**5'-nucleotidase, C-terminal domain-containing protein (TGGT1_239620), Toxoplasma gondii**

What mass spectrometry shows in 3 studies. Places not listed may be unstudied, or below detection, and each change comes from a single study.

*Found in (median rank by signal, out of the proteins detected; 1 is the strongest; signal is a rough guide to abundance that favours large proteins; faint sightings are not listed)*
• tachyzoites  rank 1300 of 4800 (2 studies, 920 to 1600)
• cultured cells  rank 1300 of 2600 (1 study)

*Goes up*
• Toxoplasma gondii GT1 tachyzoites purified from infected human foreskin fibroblast cultures; iron depletion (deferoxamine) vs control: 1.6-fold (n=3)